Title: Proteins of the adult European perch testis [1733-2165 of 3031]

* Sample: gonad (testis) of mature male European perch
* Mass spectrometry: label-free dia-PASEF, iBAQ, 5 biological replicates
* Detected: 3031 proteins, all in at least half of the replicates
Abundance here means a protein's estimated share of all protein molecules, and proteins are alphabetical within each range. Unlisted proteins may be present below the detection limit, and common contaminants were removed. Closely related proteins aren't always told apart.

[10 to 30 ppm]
A0A484C087 (FIP-RBD domain-containing protein); A0A484C2B9 (CENP-T/Histone H4 histone fold domain-containing protein); A0A484C3E6 (Eukaryotic translation initiation factor 2-alpha kinase 1); A0A484C3R8 (SH3 domain-containing protein); A0A484C4B9 (Oxysterol-binding protein); A0A484C5B2 (ABC transporter domain-containing protein); A0A484C7S5 (RUN domain-containing protein); A0A484C8E8 (SAP domain-containing protein); A0A484C9R3 (Dystrobrevin); A0A484CAJ6 (PUM-HD domain-containing protein); A0A484CB24 (Plasminogen); A0A484CBE7 (EF-hand domain-containing protein); A0A484CBK7 (Eukaryotic translation initiation factor 3 subunit A); A0A484CBM0 (Plus3 domain-containing protein); A0A484CBQ6 (Ras and Rab interactor 2); A0A484CC34 (THAP domain-containing protein 1); A0A484CCZ8 (Brain-enriched guanylate kinase-associated protein); A0A484CD56 (Transcription factor 4); A0A484CDD9 (RGS domain-containing protein); A0A484CDF1 (non-specific serine/threonine protein kinase); A0A484CDG7 (cholesterol 7-desaturase); A0A484CDY8 (Actin-binding LIM protein 2); A0A484CFD8 (Histone chaperone domain-containing protein); A0A484CGU4 (adenylate cyclase); A0A484CJ64 (Oxysterol-binding protein).
A0A484CJB7 (C2H2-type domain-containing protein); A0A484CK61 (M-phase phosphoprotein 9); A0A484CKE4 (Peptidase M12B domain-containing protein); A0A484CLR1 (Histone acetyltransferase); A0A484CN62 (Dipeptidyl peptidase 3); A0A484CN94 (IF rod domain-containing protein); A0A484CPA2 (BAH domain-containing protein); A0A484CPB8 (Microtubule actin crosslinking factor 1); A0A484CPJ3 (Beta/gamma crystallin 'Greek key' domain-containing protein); A0A484CQT0 (IF rod domain-containing protein); A0A484CR56 (MHD domain-containing protein); A0A484CRJ3 (non-specific serine/threonine protein kinase); A0A484CRK1 (BTB domain-containing protein); A0A484CSA2 (non-specific serine/threonine protein kinase); A0A484CSV3 (HpcH/HpaI aldolase/citrate lyase domain-containing protein); A0A484CU24 (PWWP domain-containing protein); A0A484CU88 (Clathrin/coatomer adaptor adaptin-like N-terminal domain-containing protein); A0A484CV70 (Chromatin assembly factor 1 subunit B C-terminal domain-containing protein); A0A484CV96 (FERM, ARHGEF and pleckstrin domain-containing protein 1); A0A484CW18 (Protein kinase domain-containing protein); A0A484CW56 (ATP-dependent RNA helicase); A0A484CWA1 (Ubiquitin carboxyl-terminal hydrolase); A0A484CWR3 (ABC transporter domain-containing protein); A0A484CXG0 (Gamma-aminobutyric acid receptor subunit beta-2); A0A484CYF3 (Actin-binding LIM protein 3).
A0A484CZP0 (Groucho/TLE N-terminal Q-rich domain-containing protein); A0A484D1J4 (DENN domain-containing protein 11); A0A484D2C6 (Protein kinase domain-containing protein); A0A484D2Y9 (Hermansky-Pudlak syndrome 5 protein homolog); A0A484D556 (Intraflagellar transport protein 122 homolog); A0A484D562 (FYVE, RhoGEF and PH domain-containing protein 3); A0A484D5L1 (HAT C-terminal dimerisation domain-containing protein); A0A484D5N0 (Ubiquitin-activating enzyme E1 C-terminal domain-containing protein); A0A484D6E7 (B3/B4 tRNA-binding domain-containing protein); A0A484D6Z0 (Laminin subunit beta-2-like); A0A484D7T2 (C-mannosyltransferase DPY19L1); A0A484D866 (Collagen alpha-1(XXVIII) chain); A0A484D8B2 (CABIT domain-containing protein); A0A484D8L0 (RH1 domain-containing protein); A0A484D926 (Cytohesin Ubiquitin Protein Inducing domain-containing protein); A0A484DA43 (RBR-type E3 ubiquitin transferase); A0A484DAA7 (non-specific serine/threonine protein kinase); A0A484DAB6 (Zinc fingers and homeoboxes protein 1); A0A484DAL3 (ETS domain-containing protein); A0A484DB99 (SAM domain-containing protein); A0A484DBQ8 (RAVE complex protein Rav1 C-terminal domain-containing protein); A0A484DBV8 (CW-type domain-containing protein); A0A484DCG7 (Leucine zipper, tumor suppressor family member 3b); A0A484DD89 (Prostaglandin E synthase 2); A0A484DDC3 (Calcineurin B homologous protein 3).
A0A484DDH4 (Ubiquitin carboxyl-terminal hydrolase 48); A0A484DDU1 (Phosphodiesterase); A0A484DE38 (Contactin 2); A0A484DFF6 (Ras-associating domain-containing protein); A0A484DFJ8 (PR domain zinc finger protein 2); A0A484DFM0 (Ubiquitin carboxyl-terminal hydrolase); A0A484DFU2 (SLIT-ROBO Rho GTPase-activating protein 2); A0A484DFV6 (SCA7 domain-containing protein); A0A484DHZ9 (J domain-containing protein); A0A484DKS2 (RRM domain-containing protein); A0A484DLI9 (Pericentriolar material 1 protein C-terminal domain-containing protein); A0A484DLT3 (BTB domain-containing protein); A0A484DMD2 (Thioredoxin domain-containing protein); A0A484DMT6 (Tyrosine-protein kinase receptor); A0A484DN25 (aromatase); A0A484DND9 (Glypican 6a); A0A484DNI1 (Tripartite motif-containing protein 66); A0A484DNW0 (Spondin-1); A0A484DPH1 (PiggyBac transposable element-derived protein domain-containing protein); A0A484DQ90 (WH2 domain-containing protein); A0A484DQC5 (72 kDa type IV collagenase); A0A484DQE8 (SAM domain-containing protein); A0A6A5DMW6 (GRAM domain-containing protein); A0A6A5DTT8 (Nucleoporin Nup133/Nup155-like N-terminal domain-containing protein); A0A6A5DUZ7 (T-complex protein 1 subunit zeta).
A0A6A5DVR5 (DZF domain-containing protein); A0A6A5DVR8 (ribonuclease III); A0A6A5DW06 (Myosin tail domain-containing protein); A0A6A5DWC4 (Septin-type G domain-containing protein); A0A6A5DWM6 (Enoyl reductase (ER) domain-containing protein); A0A6A5DWP3 (PH domain-containing protein); A0A6A5DWZ1 (Peptidase M16 N-terminal domain-containing protein); A0A6A5DXX0 (Cohesin subunit SA); A0A6A5DYF7 (C2H2-type domain-containing protein); A0A6A5DYZ8 (Coiled-coil domain-containing protein 149); A0A6A5DZC4 (Cadherin-like beta sandwich domain-containing protein); A0A6A5E0Q7 (Glycerol-3-phosphate acyltransferase 1, mitochondrial); A0A6A5E0T2 (Synapsin-1); A0A6A5E1G3 (Amyloid-beta A4 protein); A0A6A5E1T7 (Centrosome and spindle pole-associated protein 1); A0A6A5E2H1 (Zinc finger CCCH domain-containing protein 14); A0A6A5E2I0 (DH domain-containing protein); A0A6A5E2M2 (Glutamate receptor); A0A6A5E3H8 (CCAAT-binding factor domain-containing protein); A0A6A5E3M6 (PDZ domain-containing protein); A0A6A5E413 (Dynein axonemal intermediate chain 4); A0A6A5E4N8 (Mismatch repair endonuclease PMS2); A0A6A5E500 (Sema domain-containing protein); A0A6A5E547 (RAR-related orphan receptor C b); A0A6A5E5A9 (Tenascin-R).
A0A6A5E682 (Short/branched chain specific acyl-CoA dehydrogenase, mitochondrial); A0A6A5E6I0 (RH2 domain-containing protein); A0A6A5E7Q9 (T-complex protein 1 subunit alpha); A0A6A5E8E4 (Rab-GAP TBC domain-containing protein); A0A6A5E900 (CAAX prenyl protease); A0A6A5E9A5 (RNA polymerase II-associated protein 3); A0A6A5E9X1 (SMP-LTD domain-containing protein); A0A6A5EA72 (Nuclear factor 1); A0A6A5EBI4 (PH domain-containing protein); A0A6A5EBK6 (Calponin-homology (CH) domain-containing protein); A0A6A5EBL4 (Unconventional myosin-IXa-like); A0A6A5EBN6 (Vesicle-fusing ATPase); A0A6A5EBR6 (Elongator complex protein 3); A0A6A5ECH7 (polynucleotide adenylyltransferase); A0A6A5ECI6 (Phosphodiesterase); A0A6A5ECM2 (Mitogen-activated protein kinase kinase kinase kinase); A0A6A5ECQ8 (Cytosolic carboxypeptidase 2); A0A6A5ECY7 (Protein kinase domain-containing protein); A0A6A5ED22 (Uncharacterized protein); A0A6A5ED30 (Sema domain-containing protein); A0A6A5EDA8 (Ig-like domain-containing protein); A0A6A5EDT2 (VPS9 domain-containing protein); A0A6A5EER1 (Guanylate kinase-like domain-containing protein); A0A6A5EF11 (proton-translocating NAD(P)(+) transhydrogenase); A0A6A5EF16 (Afadin).
A0A6A5EF86 (Helicase-like transcription factor); A0A6A5EFA8 (BAR/IMD domain-containing adapter protein 2); A0A6A5EFF0 (Microtubule-associated protein 1B); A0A6A5EFV2 (VWFA domain-containing protein); A0A6A5EGD7 (UDP-glucose 4-epimerase); A0A6A5EGI8 (Myotubularin phosphatase domain-containing protein); A0A6A5EH26 (PWWP domain-containing protein); A0A6A5EH56 (Tyrosine-protein phosphatase domain-containing protein); A0A6A5EHY4 (GYF domain-containing protein); A0A6A5EHZ6 (NUDE domain-containing protein); A0A6A5EIC6 (K Homology domain-containing protein); A0A6A5EIH2 (Uncharacterized protein); A0A6A5EIH4 (ALMS motif domain-containing protein); A0A6A5EJJ5 (CKK domain-containing protein); A0A6A5EJK0 (PDZ domain-containing protein); A0A6A5ELA6 (Dynein regulatory complex protein 1); A0A6A5ELM2 (Lethal giant larvae homologue 2 domain-containing protein); A0A6A5EMH2 (DIS3-like exonuclease 2); A0A6A5EN68 (RING-type E3 ubiquitin transferase); A0A6A5EN96 (SH3 domain-containing protein); A0A6A5ENE5 (PH domain-containing protein); A0A6A5EPK3 (Uncharacterized protein); A0A6A5EPS4 (Alpha-mannosidase); A0A6A5EQM4 (PX domain-containing protein); A0A6A5ER56 (Rho guanine nucleotide exchange factor 12-like).
A0A6A5ER77 (Putative monooxygenase p33MONOX); A0A6A5ERH3 (Arf-GAP with SH3 domain, ANK repeat and PH domain-containing protein 2-like); A0A6A5ESH2 (Spectrin beta chain); A0A6A5ESL9 (HMG box domain-containing protein); A0A6A5ETC6 (JmjC domain-containing protein); A0A6A5ETE6 (Glutamate receptor); A0A6A5ETL9 (Ubiquitin carboxyl-terminal hydrolase); A0A6A5EU27 (DNA repair protein REV1); A0A6A5EUA0 (DAGKc domain-containing protein); A0A6A5EUM2 (Fibrillar collagen NC1 domain-containing protein); A0A6A5EUR2 (Atos homolog protein A); A0A6A5EUS4 (Ion transport domain-containing protein); A0A6A5EV42 (adenylate cyclase); A0A6A5EV59 (Nuclear pore complex protein Nup98-Nup96); A0A6A5EVJ5 (Transmembrane protein 132E); A0A6A5EVQ0 (Heat shock 70 kDa protein 4); A0A6A5EVT5 (Major vault protein); A0A6A5EWE8 (Conserved oligomeric Golgi complex subunit 1); A0A6A5EWN0 (Histone deacetylase interacting domain-containing protein); A0A6A5EWY9 (Protein brambleberry); A0A6A5EXI6 (Ras GTPase-activating protein 2); A0A6A5EYV6 (PDZ domain-containing protein); A0A6A5EZ39 (Nuclear condensin complex subunit 3 C-terminal domain-containing protein); A0A6A5EZ46 (SET domain-containing protein); A0A6A5EZ71 (Methyltransferase domain-containing protein).
A0A6A5EZ73 (BAG family molecular chaperone regulator 1); A0A6A5EZR9 (Acetyl-coenzyme A synthetase); A0A6A5EZT3 (4-aminobutyrate aminotransferase, mitochondrial); A0A6A5F0N5 (Protein FAM171A1); A0A6A5F147 (GTPase activating protein (SH3 domain) binding protein 1); A0A6A5F1A1 (RNA helicase); A0A6A5F1D0 (Protein argonaute-4); A0A6A5F231 (C2H2-type domain-containing protein); A0A6A5F258 (Interleukin-1 receptor accessory protein-like 1); A0A6A5F2C8 (vesicle-fusing ATPase); A0A6A5F2V8 (Sema domain-containing protein); A0A6A5F2W9 (Neurabin-1-like); A0A6A5F2X5 (Pumilio homolog 1); A0A6A5F347 (Mdm2-binding protein); A0A6A5F3G0 (DUF2428 domain-containing protein); A0A6A5F4F5 (Transporter); A0A6A5F4Z9 (Ras-GAP domain-containing protein); A0A6A5F6B2 (receptor protein-tyrosine kinase); A0A6A5F6B5 (KIND domain-containing protein); A0A6A5F6X0 (C2H2-type domain-containing protein); A0A6A5F6X7 (Autophagy related 2A); A0A6A5F726 (Prickle-like protein 1); A0A6A5F7G7 (C2H2-type domain-containing protein); A0A6A5F7M8 (ABC transporter domain-containing protein); A0A6A5F7X7 (Rhophilin-1).
A0A6A5F8E7 (Origin recognition complex subunit 1); A0A6A5F911 (Protein kinase C delta type); A0A6A5F977 (Fibrillar collagen NC1 domain-containing protein); A0A6A5F984 (UNC-45/Cro1/She4 central domain-containing protein); A0A6A5F9H2 (Rad21/Rec8-like protein N-terminal domain-containing protein); A0A6A5F9X2 (alpha-1,2-Mannosidase); A0A6A5FA05 (Paxillin); A0A6A5FA19 (AMP deaminase); A0A6A5FA99 (Alpha-aminoadipic semialdehyde synthase, mitochondrial); A0A6A5FCF2 (Translin-associated factor X-interacting protein 1 N-terminal domain-containing protein); A0A6A5FCJ3 (Transglutaminase-like domain-containing protein); A0A6A5FCP3 (Ras-GEF domain-containing protein); A0A6A5FCR4 (LRRC8 pannexin-like TM region domain-containing protein); A0A6A5FDE4 (Proteasome inhibitor PI31 subunit); A0A6A5FDZ7 (Sodium/potassium-transporting ATPase subunit alpha); A0A6A5FE65 (Glutamate receptor); A0A6A5FEB6 (SWIM-type domain-containing protein); A0A6A5FEF1 (Kinesin-like protein); A0A6A5FEV8 (Contactin 3b); A0A6A5FG03 (Nucleoporin 205); A0A6A5FG21 (Myelin transcription factor 1 domain-containing protein); A0A6A5FG78 (Sushi domain-containing protein 1); A0A6A5FGX1 (Malic enzyme); A0A6A5FH02 (PH domain-containing protein); A0A6A5FHA7 (PPM-type phosphatase domain-containing protein).
A0A6A5FHG4 (C2H2-type domain-containing protein); A0A6A5FHI0 (Tyrosine-protein kinase); A0A6A5FHZ8 (C2 domain-containing protein); A0A6A5FIG6 (Kinesin motor domain-containing protein); A0A6A5FIG7 (Ras-GEF domain-containing protein); A0A6A5FIK8 (Ribosome-binding protein 1); A0A6A5FIP1 (6-phosphofructo-2-kinase domain-containing protein); A0A6A5FJ49 (Lactase-like b); A0A6A5FJA5 (6-phosphofructo-2-kinase/fructose-2,6-bisphosphatase 2); A0A6A5FJL3 (HotDog ACOT-type domain-containing protein); A0A6A5FKS0 (Receptor ligand binding region domain-containing protein); A0A6A5FKS1 (FAM65 N-terminal domain-containing protein); A0A6A5FLR6 (C2H2-type domain-containing protein); A0A6A5FLX4 (IF rod domain-containing protein); A0A6A5FM65 (Vacuolar protein sorting-associated protein 26A); A0A6A5FMC1 (DH domain-containing protein); A0A6A5FMI8 (Mast/stem cell growth factor receptor); A0A6A5FMK3 (Cadherin domain-containing protein); A0A6A5FMS5 (Potassium voltage-gated channel subfamily KQT member 1); A0A6A5FNJ8 (ASPIC/UnbV domain-containing protein); A0A6A5FNZ7 (Saccharopine dehydrogenase-like oxidoreductase); A0A6A5FPN0 (C2 domain-containing protein); A0A6A5FQ68 (TOG domain-containing protein); A0A6A5FQF0 (Ras-associating and dilute domain-containing protein); A0A6A5FRA1 (Structural maintenance of chromosomes protein).
A0A6A5FRY2 (Winged helix Storkhead-box1 domain-containing protein); A0A6A5FS02 (Rho GTPase-activating protein 10); A0A6A5FT08 (Microtubule-associated tumor suppressor 1 homolog); EPR50_G00002130 (Peptidase M12B domain-containing protein); EPR50_G00010380 (microtubule-severing ATPase); EPR50_G00014110 (Small acidic protein-like domain-containing protein); EPR50_G00015480 (SH3 domain-containing protein); EPR50_G00016170 (PH domain-containing protein); EPR50_G00019480 (Collagen type XVII alpha 1 chain); EPR50_G00020920 (Potassium channel voltage dependent KCNQ C-terminal domain-containing protein); EPR50_G00021330 (Platelet-derived growth factor (PDGF) family profile domain-containing protein); EPR50_G00021590 (Uncharacterized protein); EPR50_G00021690 (Palmitoyltransferase); EPR50_G00025380 (Rap-GAP domain-containing protein); EPR50_G00026120 ([histone H3]-lysine(4) N-methyltransferase); EPR50_G00029260 (Ig-like domain-containing protein); EPR50_G00045710 (Amyloid beta precursor protein binding family A member 1); EPR50_G00051360 (Kinesin motor domain-containing protein); EPR50_G00052420 (Centrosomal protein 78); EPR50_G00054740 (Uncharacterized protein); EPR50_G00055560 (Synphilin-1 alpha-Synuclein-binding domain-containing protein); EPR50_G00057340 (Regulator of G-protein signaling 3); EPR50_G00057620 (ABC-type glutathione-S-conjugate transporter); EPR50_G00058220 (Methanethiol oxidase); EPR50_G00060940 (CARD domain-containing protein).
EPR50_G00064620 (PIPK domain-containing protein); EPR50_G00065310 (Ubiquitin carboxyl-terminal hydrolase MINDY); EPR50_G00078590 (MBD domain-containing protein); EPR50_G00086070 (FA complementation group I); EPR50_G00088080 (Protein phosphatase 1 regulatory subunit); EPR50_G00094700 (DUF4592 domain-containing protein); EPR50_G00094710 (Carrier domain-containing protein); EPR50_G00095100 (Helically-extended SH3 domain-containing protein); EPR50_G00095570 (BTB domain-containing protein); EPR50_G00105570 (Uncharacterized protein); EPR50_G00106320 (BCL-6 corepressor PCGF1 binding domain-containing protein); EPR50_G00106450 (MAP7 domain-containing protein 3); EPR50_G00113480 (Enhancer of polycomb homolog); EPR50_G00114490 (Trichohyalin-like); EPR50_G00119020 (Peroxisomal bifunctional enzyme); EPR50_G00119050 (SWI/SNF-related matrix-associated actin-dependent regulator of chromatin subfamily A-like protein 1); EPR50_G00124670 (Uncharacterized protein); EPR50_G00130750 (Myosin tail domain-containing protein); EPR50_G00135120 (BHLH domain-containing protein); EPR50_G00166330 (SOWAHA-C winged helix-turn-helix domain-containing protein); EPR50_G00167100 (Ig-like domain-containing protein); EPR50_G00176310 (PH domain-containing protein); EPR50_G00176740 (Kinesin motor domain-containing protein); EPR50_G00178130 (Growth/differentiation factor 10); EPR50_G00180160 (Coiled-coil serine-rich protein 2a).
EPR50_G00193110 (Cytochrome b5 domain-containing protein 1); EPR50_G00194080 (FH2 domain-containing protein); EPR50_G00194610 (Collagen IV NC1 domain-containing protein); EPR50_G00195410 (RNase NYN domain-containing protein); EPR50_G00199590 (snRNA-activating protein complex subunit 2); EPR50_G00207280 (Amidohydrolase-related domain-containing protein); EPR50_G00207330 (Ensconsin-like); EPR50_G00207700 (PDZ domain-containing protein); EPR50_G00209590 (Uncharacterized protein); EPR50_G00212830 (poly(ADP-ribose) glycohydrolase); EPR50_G00214990 (ubiquitinyl hydrolase 1); EPR50_G00226070 (C2H2-type domain-containing protein); EPR50_G00226870 (Cadherin domain-containing protein); EPR50_G00233080 (Poly [ADP-ribose] polymerase); EPR50_G00236290 (Fibrillar collagen NC1 domain-containing protein); EPR50_G00244000 (Striatin N-terminal domain-containing protein); KATNB1 (Katanin p80 WD40 repeat-containing subunit B1); PFLUV_G00000070 (Uncharacterized protein); PFLUV_G00002320 (T-complex protein 1 subunit delta); PFLUV_G00002450 (Calpain-3); PFLUV_G00002680 (Suppressor of cytokine signaling 7); PFLUV_G00004660 (Glutamate receptor); PFLUV_G00007440 (BTB/POZ domain-containing protein); PFLUV_G00007610 (Phosphoinositide 3-kinase regulatory subunit 6); PFLUV_G00007700 (ubiquitinyl hydrolase 1).
PFLUV_G00008360 (Glutamate receptor); PFLUV_G00010390 (Lipoxygenase domain-containing protein); PFLUV_G00011720 (SH3 and PX domain-containing protein 2A); PFLUV_G00013670 (Transmembrane protein family 132 middle domain-containing protein); PFLUV_G00015580 (Collagen IV NC1 domain-containing protein); PFLUV_G00021620 (Vacuolar protein sorting-associated protein 53 homolog); PFLUV_G00021810 (EGF-like domain-containing protein); PFLUV_G00022480 (VLIG-type G domain-containing protein); PFLUV_G00023570 (G-protein coupled receptors family 3 profile domain-containing protein); PFLUV_G00026390 (PHD finger protein 12); PFLUV_G00032710 (Cell cycle progression protein 1); PFLUV_G00036100 (Lymphocyte-specific protein 1-like); PFLUV_G00038010 (EMI domain-containing protein); PFLUV_G00042860 (IF rod domain-containing protein); PFLUV_G00046220 (Coiled-coil domain-containing protein 30); PFLUV_G00049460 (DNA replication licensing factor MCM2); PFLUV_G00051710 (Uncharacterized protein); PFLUV_G00055230 (Uncharacterized protein); PFLUV_G00055800 (Immunoglobulin superfamily member 22); PFLUV_G00056030 (glutaminase); PFLUV_G00056260 (Uncharacterized protein); PFLUV_G00058740 (DH domain-containing protein); PFLUV_G00064190 (GRIP1-associated protein 1); PFLUV_G00066880 (Cytospin-A); PFLUV_G00070660 (Eosinophil peroxidase).
PFLUV_G00070930 (Cilia- and flagella-associated protein 251); PFLUV_G00070990 (UBA domain-containing protein); PFLUV_G00072330 (Hydroxysteroid (17-beta) dehydrogenase 4); PFLUV_G00075370 (Uncharacterized protein); PFLUV_G00077090 (Serpin domain-containing protein); PFLUV_G00083120 (Ig-like domain-containing protein); PFLUV_G00091090 (non-specific serine/threonine protein kinase); PFLUV_G00091540 (Thyroglobulin); PFLUV_G00092310 (NTR domain-containing protein); PFLUV_G00093830 (RHD domain-containing protein); PFLUV_G00101490 (E3 ubiquitin/ISG15 ligase TRIM25-like); PFLUV_G00102600 (HECT domain-containing protein); PFLUV_G00104470 (PH domain-containing protein); PFLUV_G00114320 (CARD domain-containing protein); PFLUV_G00123330 (Protein FAM196B); PFLUV_G00124120 (Uncharacterized protein); PFLUV_G00127140 (Cadherin domain-containing protein); PFLUV_G00134640 (Protein THEM6); PFLUV_G00136160 (Eukaryotic translation initiation factor 4 gamma 1-like); PFLUV_G00137800 (Integrin alpha-2 domain-containing protein); PFLUV_G00144010 (VWFA domain-containing protein); PFLUV_G00149520 (DNA-binding protein SATB); PFLUV_G00153550 (KIAA1522); PFLUV_G00156810 (Pericentrin/AKAP-450 centrosomal targeting domain-containing protein); PFLUV_G00157480 (Anion exchange protein).
PFLUV_G00163880 (Uncharacterized protein); PFLUV_G00164760 (Sperm-associated antigen 17); PFLUV_G00172010 (C2H2-type domain-containing protein); PFLUV_G00172970 (RNA helicase); PFLUV_G00179150 (Actin interacting protein 3-like C-terminal domain-containing protein); PFLUV_G00184730 (WH2 domain-containing protein); PFLUV_G00192480 (CCDC66 domain-containing protein); PFLUV_G00197260 (Protein crumbs homolog 2-like); PFLUV_G00198360 (SOWAHA-C winged helix-turn-helix domain-containing protein); PFLUV_G00198800 (C2H2-type domain-containing protein); PFLUV_G00199410 (Uncharacterized protein); PFLUV_G00200970 (RUN domain-containing protein); PFLUV_G00201360 (Annexin); PFLUV_G00202840 (HECT-type E3 ubiquitin transferase); PFLUV_G00209020 (Ig-like domain-containing protein); PFLUV_G00209370 (SH3 domain-containing protein); PFLUV_G00210690 (Centrosomal protein of 128 kDa); PFLUV_G00210930 (Protein kinase domain-containing protein); PFLUV_G00218670 (C2H2-type domain-containing protein); PFLUV_G00218710 (Bardet-Biedl syndrome 1 N-terminal domain-containing protein); PFLUV_G00223400 (Ligand-dependent nuclear receptor corepressor-like protein); PFLUV_G00226640 (SH2 domain-containing protein); PFLUV_G00239790 (SRC kinase signaling inhibitor 1); PFLUV_G00240340 (Oxysterol-binding protein); PFLUV_G00240450 (RNA helicase).
PFLUV_G00244020 (VWFA domain-containing protein); PFLUV_G00250310 (Microtubule-associated protein); PFLUV_G00260110 (Uncharacterized protein); PFLUV_G00262830 (PCNA-interacting partner); PFLUV_G00265240 (PNPLA domain-containing protein); PFLUV_G00274510 (G-patch domain-containing protein); PFLUV_G00278280 (DH domain-containing protein); RTEL1 (Regulator of telomere elongation helicase 1).